Title: Myofibrillar protein fraction of mouse triceps brachii muscle [1-228 of 457]

Triceps brachii muscle from wild-type mice and FLExDUX4 mice was pooled across sexes and across sedentary and voluntary wheel-running conditions. FLExDUX4 mice leak low levels of human DUX4, a transcription factor whose misexpression in muscle causes facioscapulohumeral muscular dystrophy. The myofibrillar fraction is the pellet left after a low-speed spin of detergent-homogenized muscle, then solubilized with strong detergents.

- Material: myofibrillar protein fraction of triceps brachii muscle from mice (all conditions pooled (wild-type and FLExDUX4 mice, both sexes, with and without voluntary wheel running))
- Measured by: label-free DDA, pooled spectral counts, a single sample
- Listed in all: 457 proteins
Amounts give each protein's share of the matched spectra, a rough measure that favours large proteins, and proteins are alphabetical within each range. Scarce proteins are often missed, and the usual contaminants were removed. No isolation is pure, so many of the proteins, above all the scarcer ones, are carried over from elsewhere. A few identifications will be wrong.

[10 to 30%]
- Ttn – Titin — known location: cytoplasm and nucleus

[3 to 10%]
- Myh4 – Myosin-4 — known location: cytoplasm and myofibril

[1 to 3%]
- Acta1 – Actin, alpha skeletal muscle — known location: cytoplasm and cytoskeleton
- Actn2 – Alpha-actinin-2 — known location: cytoplasm and myofibril
- Actn3 – Alpha-actinin-3
- Atp2a1 – Sarcoplasmic/endoplasmic reticulum calcium ATPase 1 — known location: endoplasmic reticulum and sarcoplasmic reticulum membrane
- Mybpc2 – Myosin-binding protein C, fast-type
- Myh1 – Myosin-1 — known location: cytoplasm and myofibril
- Myl1 – Myosin light chain 1/3, skeletal muscle isoform
- Myom1 – Myomesin-1 — known location: cytoplasm and myofibril
- Plec – Plectin — known location: cytoplasm and cytoskeleton
- Pygm – Glycogen phosphorylase, muscle form
- Tpm1 – Tropomyosin alpha-1 chain — known location: cytoplasm and cytoskeleton

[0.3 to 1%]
- Aco2 – Aconitate hydratase, mitochondrial — known location: mitochondrion
- Ak1 – Adenylate kinase isoenzyme 1 — known location: cytoplasm
- Aldoa – Fructose-bisphosphate aldolase A — known location: cytoplasm and myofibril
- Anxa6 – Annexin A6 — known location: cytoplasm and melanosome
- Atp5f1a – ATP synthase F(1) complex subunit alpha, mitochondrial — known location: mitochondrion and cell membrane
- Atp5f1b – ATP synthase F(1) complex catalytic subunit beta, mitochondrial — known location: mitochondrion
- Casq1 – Calsequestrin-1 — known location: endoplasmic reticulum and sarcoplasmic reticulum
- Ckm – Creatine kinase M-type — known location: cytoplasm
- Ckmt2 – Creatine kinase S-type, mitochondrial — known location: mitochondrion
- Des – Desmin — known location: cytoplasm and myofibril
- Eno3 – Beta-enolase — known location: cytoplasm
- Fbn1 – Fibrillin-1 — known location: secreted and extracellular space
- Flnc – Filamin-C — known location: cytoplasm and membrane
- Gapdh – Glyceraldehyde-3-phosphate dehydrogenase — known location: cytoplasm and cytosol
- Hspa8 – Heat shock cognate 71 kDa protein — known location: cytoplasm and melanosome
- Hspg2 – Basement membrane-specific heparan sulfate proteoglycan core protein — known location: secreted and extracellular space
- Lama2 – Laminin subunit alpha-2 — known location: secreted and extracellular space
- Lamb1 – Laminin subunit beta-1 — known location: secreted and extracellular space
- Lamc1 – Laminin subunit gamma-1 — known location: secreted and extracellular space
- Ldb3 – LIM domain-binding protein 3 — known location: cytoplasm and perinuclear region
- Lmna – Prelamin-A/C — known location: nucleus and nucleoplasm
- Mb – Myoglobin — known location: cytoplasm and sarcoplasm
- Myh7 – Myosin-7 — known location: cytoplasm and myofibril
- Mylpf – Myosin regulatory light chain 2, skeletal muscle isoform
- Myoz1 – Myozenin-1 — known location: nucleus and cell projection
- Naca – Nascent polypeptide-associated complex subunit alpha, muscle-specific form — known location: cytoplasm and nucleus
- Obscn – Obscurin — known location: cytoplasm and myofibril
- Pfkm – ATP-dependent 6-phosphofructokinase, muscle type — known location: cytoplasm and cell projection
- Pgm1 – Phosphoglucomutase-1 — known location: cytoplasm
- Pkm – Pyruvate kinase PKM — known location: cytoplasm and nucleus
- Pvalb – Parvalbumin alpha
- Ryr1 – Ryanodine receptor 1 — known location: sarcoplasmic reticulum membrane
- Slc25a12 – Calcium-binding mitochondrial carrier protein Aralar1
- Slc25a4 – ADP/ATP translocase 1 — known location: mitochondrion and membrane
- Srl – Sarcalumenin — known location: sarcoplasmic reticulum lumen and sarcoplasmic reticulum membrane
- Synm – Synemin — known location: cytoplasm and cytoskeleton
- Tnnc2 – Troponin C, skeletal muscle
- Tnni2 – Troponin I, fast skeletal muscle
- Tnnt3 – Troponin T, fast skeletal muscle
- Tpm2 – Tropomyosin beta chain — known location: cytoplasm and cytoskeleton
- Tubb4b – Tubulin beta-4B chain — known location: cytoplasm and cytoskeleton
- Vim – Vimentin — known location: cytoplasm and cytoskeleton

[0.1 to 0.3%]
- Acaa2 – 3-ketoacyl-CoA thiolase, mitochondrial — known location: mitochondrion
- Acadl – Long-chain specific acyl-CoA dehydrogenase, mitochondrial — known location: mitochondrion
- Acadvl – Very long-chain specific acyl-CoA dehydrogenase, mitochondrial — known location: mitochondrion
- Acat1 – Acetyl-CoA acetyltransferase, mitochondrial — known location: mitochondrion
- Acsl1 – Long-chain-fatty-acid--CoA ligase 1 — known location: mitochondrion and peroxisome
- Acta2 – Actin, aortic smooth muscle — known location: cytoplasm and cytoskeleton
- Actb – Actin, cytoplasmic 1 — known location: cytoplasm and cytoskeleton
- Actn1 – Alpha-actinin-1 — known location: cytoplasm and cytoskeleton
- Adss1 – Adenylosuccinate synthetase isozyme 1 — known location: cytoplasm and membrane
- Ampd1 – AMP deaminase 1
- Apoa1 – Apolipoprotein A-I — known location: secreted
- Apobec2 – C->U-editing enzyme APOBEC-2
- Atp1a2 – Sodium/potassium-transporting ATPase subunit alpha-2 — known location: membrane and cell membrane
- Atp5pb – ATP synthase peripheral stalk subunit b, mitochondrial — known location: mitochondrion
- Atp5pd – ATP synthase peripheral stalk subunit d, mitochondrial — known location: mitochondrion
- Bag3 – BAG family molecular chaperone regulator 3 — known location: nucleus and cytoplasm
- Bin1 – Myc box-dependent-interacting protein 1 — known location: nucleus and cytoplasm
- Ca3 – Carbonic anhydrase 3 — known location: cytoplasm
- Cacna2d1 – Voltage-dependent calcium channel subunit alpha-2/delta-1 — known location: membrane and cell membrane
- Calm1 – Calmodulin-1 — known location: cytoplasm and cytoskeleton
- Capzb – F-actin-capping protein subunit beta — known location: cytoplasm and cytoskeleton
- Cmya5 – Cardiomyopathy-associated protein 5 — known location: nucleus and cytoplasm
- Col12a1 – Collagen alpha-1(XII) chain — known location: secreted and extracellular space
- Col1a1 – Collagen alpha-1(I) chain — known location: secreted and extracellular space
- Col1a2 – Collagen alpha-2(I) chain — known location: secreted and extracellular space
- Col6a1 – Collagen alpha-1(VI) chain — known location: secreted and extracellular space
- Col6a2 – Collagen alpha-2(VI) chain — known location: secreted and extracellular space
- Coq8a – Atypical kinase COQ8A, mitochondrial — known location: mitochondrion
- Cs – Citrate synthase, mitochondrial — known location: mitochondrion
- Cycs – Cytochrome c, somatic — known location: mitochondrion
- Dcn – Decorin — known location: secreted and extracellular space
- Dlat – Dihydrolipoyllysine-residue acetyltransferase component of pyruvate dehydrogenase complex, mitochondrial — known location: mitochondrion
- Dld – Dihydrolipoyl dehydrogenase, mitochondrial — known location: mitochondrion and nucleus
- Dlst – Dihydrolipoyllysine-residue succinyltransferase component of 2-oxoglutarate dehydrogenase complex, mitochondrial — known location: mitochondrion and nucleus
- Dmd – Dystrophin — known location: cell membrane and sarcolemma
- Eef1a2 – Elongation factor 1-alpha 2 — known location: endoplasmic reticulum
- Eef2 – Elongation factor 2 — known location: cytoplasm and nucleus
- Ehd2 – EH domain-containing protein 2 — known location: cell membrane and membrane
- Eno1 – Alpha-enolase — known location: cytoplasm and cell membrane
- Etfa – Electron transfer flavoprotein subunit alpha, mitochondrial — known location: mitochondrion
- Etfb – Electron transfer flavoprotein subunit beta — known location: mitochondrion
- Fh – Fumarate hydratase, mitochondrial — known location: mitochondrion and cytoplasm
- Flna – Filamin-A — known location: cytoplasm and cell cortex
- Fmod – Fibromodulin — known location: secreted and extracellular space
- Got1 – Aspartate aminotransferase, cytoplasmic — known location: cytoplasm
- Got2 – Aspartate aminotransferase, mitochondrial — known location: mitochondrion and cell membrane
- Gpd1 – Glycerol-3-phosphate dehydrogenase [NAD(+)], cytoplasmic — known location: cytoplasm
- Gpi – Glucose-6-phosphate isomerase — known location: cytoplasm and secreted
- Gsn – Gelsolin — known location: cytoplasm and cytoskeleton
- Gstp1 – Glutathione S-transferase P 1 — known location: cytoplasm and mitochondrion
- H2bc3 – Histone H2B type 1-B — known location: nucleus and chromosome
- H4c1 – Histone H4 — known location: nucleus and chromosome
- Hadha – Trifunctional enzyme subunit alpha, mitochondrial — known location: mitochondrion
- Hadhb – Trifunctional enzyme subunit beta, mitochondrial — known location: mitochondrion and endoplasmic reticulum
- Hba – Hemoglobin subunit alpha
- Hbb-b1 – Hemoglobin subunit beta-1
- Hnrnpk – Heterogeneous nuclear ribonucleoprotein K — known location: cytoplasm and nucleus
- Hsp90ab1 – Heat shock protein HSP 90-beta — known location: cytoplasm and melanosome
- Hspa5 – Endoplasmic reticulum chaperone BiP — known location: endoplasmic reticulum and melanosome
- Hspa9 – Stress-70 protein, mitochondrial
- Hspd1 – 60 kDa heat shock protein, mitochondrial — known location: mitochondrion
- Idh2 – Isocitrate dehydrogenase [NADP], mitochondrial — known location: mitochondrion
- Idh3a – Isocitrate dehydrogenase [NAD] subunit alpha, mitochondrial — known location: mitochondrion
- Immt – MICOS complex subunit Mic60 — known location: mitochondrion
- Jph2 – Junctophilin-2 — known location: cell membrane and sarcoplasmic reticulum membrane
- Klhl41 – Kelch-like protein 41 — known location: cytoplasm and cytoskeleton
- Lamb2 – Laminin subunit beta-2 — known location: secreted and extracellular space
- Ldha – L-lactate dehydrogenase A chain — known location: cytoplasm
- Ldhb – L-lactate dehydrogenase B chain — known location: cytoplasm and mitochondrion
- Lmnb1 – Lamin-B1 — known location: nucleus
- Lum – Lumican — known location: secreted and extracellular space
- Map4 – Microtubule-associated protein 4 — known location: cytoplasm and cytoskeleton
- Mdh1 – Malate dehydrogenase, cytoplasmic — known location: cytoplasm and cytosol
- Mdh2 – Malate dehydrogenase, mitochondrial — known location: mitochondrion
- Myh11 – Myosin-11 — known location: melanosome and cytoplasm
- Myh8 – Myosin-8 — known location: cytoplasm and myofibril
- Myh9 – Myosin-9 — known location: cytoplasm and cytoskeleton
- Myl2 – Myosin regulatory light chain 2, ventricular/cardiac muscle isoform — known location: cytoplasm and myofibril
- Myl3 – Myosin light chain 3
- Myom3 – Myomesin-3 — known location: cytoplasm and myofibril
- Myot – Myotilin — known location: cell membrane and sarcolemma
- Myoz3 – Myozenin-3 — known location: cytoplasm and myofibril
- Ncl – Nucleolin — known location: nucleus and nucleolus
- Ndrg2 – Protein NDRG2 — known location: cytoplasm and perinuclear region
- Ndufb10 – NADH dehydrogenase [ubiquinone] 1 beta subcomplex subunit 10 — known location: mitochondrion
- Ndufs1 – NADH-ubiquinone oxidoreductase 75 kDa subunit, mitochondrial — known location: mitochondrion
- Ndufv2 – NADH dehydrogenase [ubiquinone] flavoprotein 2, mitochondrial — known location: mitochondrion
- Nefl – Neurofilament light polypeptide — known location: cell projection and axon
- Nid1 – Nidogen-1 — known location: secreted and extracellular space
- Ogdh – 2-oxoglutarate dehydrogenase complex component E1 — known location: mitochondrion and nucleus
- P4hb – Protein disulfide-isomerase — known location: endoplasmic reticulum and melanosome
- Pacsin3 – Protein kinase C and casein kinase II substrate protein 3 — known location: cytoplasm and cell membrane
- Padi2 – Protein-arginine deiminase type-2 — known location: cytoplasm
- Park7 – Parkinson disease protein 7 homolog — known location: cell membrane and cytoplasm
- Pdha1 – Pyruvate dehydrogenase E1 component subunit alpha, somatic form, mitochondrial — known location: mitochondrion
- Pdhb – Pyruvate dehydrogenase E1 component subunit beta, mitochondrial — known location: mitochondrion
- Pdlim3 – PDZ and LIM domain protein 3 — known location: cytoplasm and myofibril
- Pdlim5 – PDZ and LIM domain protein 5 — known location: postsynaptic density and presynapse
- Pdlim7 – PDZ and LIM domain protein 7 — known location: cytoplasm and cytoskeleton
- Pgam2 – Phosphoglycerate mutase 2
- Pgk1 – Phosphoglycerate kinase 1 — known location: cytoplasm and cytosol
- Prelp – Prolargin — known location: secreted and extracellular space
- Sdha – Succinate dehydrogenase [ubiquinone] flavoprotein subunit, mitochondrial — known location: mitochondrion
- Sdhb – Succinate dehydrogenase [ubiquinone] iron-sulfur subunit, mitochondrial — known location: mitochondrion
- Serpina1a – Alpha-1-antitrypsin 1-1 — known location: secreted
- Smyd1 – Histone-lysine N-methyltransferase Smyd1 — known location: cytoplasm and nucleus
- Sptan1 – Spectrin alpha chain, non-erythrocytic 1 — known location: cytoplasm and cytoskeleton
- Sucla2 – Succinate--CoA ligase [ADP-forming] subunit beta, mitochondrial — known location: mitochondrion
- Suclg1 – Succinate--CoA ligase [ADP/GDP-forming] subunit alpha, mitochondrial — known location: mitochondrion
- Synpo2 – Synaptopodin-2 — known location: nucleus and cytoplasm
- Synpo2l – Synaptopodin 2-like protein — known location: cytoplasm and cytoskeleton
- Tmod4 – Tropomodulin-4 — known location: cytoplasm and cytoskeleton
- Tnnc1 – Troponin C, slow skeletal and cardiac muscles
- Tpi1 – Triosephosphate isomerase — known location: cytoplasm
- Tpm3 – Tropomyosin alpha-3 chain — known location: cytoplasm and cytoskeleton
- Trim72 – Tripartite motif-containing protein 72 — known location: cell membrane and sarcolemma
- Tuba4a – Tubulin alpha-4A chain — known location: cytoplasm and cytoskeleton
- Tufm – Elongation factor Tu, mitochondrial — known location: mitochondrion
- Ugp2 – UTP--glucose-1-phosphate uridylyltransferase — known location: cytoplasm
- Uqcrc1 – Cytochrome b-c1 complex subunit 1, mitochondrial — known location: mitochondrion
- Uqcrc2 – Cytochrome b-c1 complex subunit 2, mitochondrial — known location: mitochondrion
- Uqcrfs1 – Cytochrome b-c1 complex subunit Rieske, mitochondrial — known location: mitochondrion
- Vcp – Transitional endoplasmic reticulum ATPase — known location: cytoplasm and cytosol
- Vdac1 – Non-selective voltage-gated ion channel VDAC1 — known location: mitochondrion and cell membrane
- Xirp1 – Xin actin-binding repeat-containing protein 1 — known location: cell junction and adherens junction
- Ywhae – 14-3-3 protein epsilon — known location: nucleus and cytoplasm

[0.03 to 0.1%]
- Acads – Short-chain specific acyl-CoA dehydrogenase, mitochondrial — known location: mitochondrion
- Akr1b1 – Aldo-keto reductase family 1 member B1 — known location: cytoplasm
- Aldh6a1 – Methylmalonate-semialdehyde/malonate-semialdehyde dehydrogenase [acylating], mitochondrial — known location: mitochondrion
- Atp5f1c – ATP synthase F(1) complex subunit gamma, mitochondrial — known location: mitochondrion
- Camk2g – Calcium/calmodulin-dependent protein kinase type II subunit gamma — known location: sarcoplasmic reticulum membrane
- Capza2 – F-actin-capping protein subunit alpha-2
- Cavin1 – Caveolae-associated protein 1 — known location: membrane and caveola
- Clip1 – CAP-Gly domain-containing linker protein 1 — known location: cytoplasm and cytoskeleton
- Cox5a – Cytochrome c oxidase subunit 5A, mitochondrial — known location: mitochondrion
- Cpt1b – Carnitine O-palmitoyltransferase 1, muscle isoform — known location: mitochondrion
- Eef1b – Elongation factor 1-beta
- Eef1g – Elongation factor 1-gamma
- Glo1 – Lactoylglutathione lyase
- Gys1 – Glycogen [starch] synthase, muscle
- Hspb1 – Heat shock protein beta-1 — known location: cytoplasm and nucleus
- Hspb6 – Heat shock protein beta-6 — known location: cytoplasm and nucleus
- Idh3g – Isocitrate dehydrogenase [NAD] subunit gamma 1, mitochondrial — known location: mitochondrion
- Ighm – Immunoglobulin heavy constant mu — known location: secreted and cell membrane
- Lgals1 – Galectin-1 — known location: secreted and extracellular space
- Lonp1 – Lon protease homolog, mitochondrial — known location: mitochondrion
- Mtco2 – Cytochrome c oxidase subunit 2 — known location: mitochondrion
- Mybph – Myosin-binding protein H
- Mylk2 – Myosin light chain kinase 2, skeletal/cardiac muscle — known location: cytoplasm
- Ndufa10 – NADH dehydrogenase [ubiquinone] 1 alpha subcomplex subunit 10, mitochondrial — known location: mitochondrion
- Ndufa8 – NADH dehydrogenase [ubiquinone] 1 alpha subcomplex subunit 8 — known location: mitochondrion
- Ndufa9 – NADH dehydrogenase [ubiquinone] 1 alpha subcomplex subunit 9, mitochondrial — known location: mitochondrion
- Ndufs2 – NADH dehydrogenase [ubiquinone] iron-sulfur protein 2, mitochondrial — known location: mitochondrion
- Ndufs3 – NADH dehydrogenase [ubiquinone] iron-sulfur protein 3, mitochondrial — known location: mitochondrion
- Nefm – Neurofilament medium polypeptide — known location: cytoplasm and cytoskeleton
- Pbxip1 – Pre-B-cell leukemia transcription factor-interacting protein 1 — known location: cytoplasm and cytoskeleton
- Pdhx – Pyruvate dehydrogenase protein X component, mitochondrial — known location: mitochondrion
- Pdia3 – Protein disulfide-isomerase A3 — known location: endoplasmic reticulum and melanosome
- Pebp1 – Phosphatidylethanolamine-binding protein 1 — known location: cytoplasm
- Phka1 – Phosphorylase b kinase regulatory subunit alpha, skeletal muscle isoform — known location: cell membrane
- Ppp1r12b – Protein phosphatase 1 regulatory subunit 12B — known location: cytoplasm and cytoskeleton
- Prdx1 – Peroxiredoxin-1 — known location: cytoplasm
- Prdx3 – Thioredoxin-dependent peroxide reductase, mitochondrial — known location: mitochondrion and cytoplasm
- Rtn2 – Reticulon-2 — known location: endoplasmic reticulum and sarcoplasmic reticulum membrane
- Serpina3k – Serine protease inhibitor A3K — known location: secreted
- Serpinb6 – Serpin B6 — known location: cytoplasm
- Slc25a11 – Mitochondrial 2-oxoglutarate/malate carrier protein — known location: mitochondrion
- Slc25a3 – Phosphate carrier protein, mitochondrial
- Sod1 – Superoxide dismutase [Cu-Zn] — known location: cytoplasm and nucleus
- Sod2 – Superoxide dismutase [Mn], mitochondrial — known location: mitochondrion
- Synpo – Synaptopodin — known location: cytoplasm and cytoskeleton
- Tmod1 – Tropomodulin-1 — known location: cytoplasm and cytoskeleton
- Ywhag – 14-3-3 protein gamma — known location: cytoplasm and cytosol

Sarcomeric proteins lead the list, with fast-type isoforms such as myosin-4 (type IIb), myosin-1 and alpha-actinin-3 ahead of slow myosin-7, as expected for a largely fast glycolytic muscle. Values are each protein's share of spectral counts in the fraction, not absolute amounts, and spectral counts favour very long proteins such as titin, plectin, obscurin and the ryanodine receptor. Laminins, perlecan and fibrillin reflect the basement membrane and extracellular matrix.